== PA14_27230, Putative transcriptional regulator, MarR family, Pseudomonas aeruginosa ==

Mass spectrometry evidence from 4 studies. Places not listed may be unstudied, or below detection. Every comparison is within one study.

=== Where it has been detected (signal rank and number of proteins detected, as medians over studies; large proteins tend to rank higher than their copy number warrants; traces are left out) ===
cultured cells: no. 1600 of 2600 (3 studies, 1500 to 1700)

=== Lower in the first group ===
Pseudomonas aeruginosa UCBPP-PA14 cells in MOPS minimal medium; 24 h carbon starvation (after nitrogen starvation) vs 48 h nitrogen starvation: 1.8-fold (n=4)
Pseudomonas aeruginosa UCBPP-PA14 cells in MOPS minimal medium; nutrient-replete growth vs 48 h nitrogen starvation: 4-fold (n=4)
Pseudomonas aeruginosa PA14 liquid cultures; 3 h vs 1 h of growth: 2.1-fold (n=4)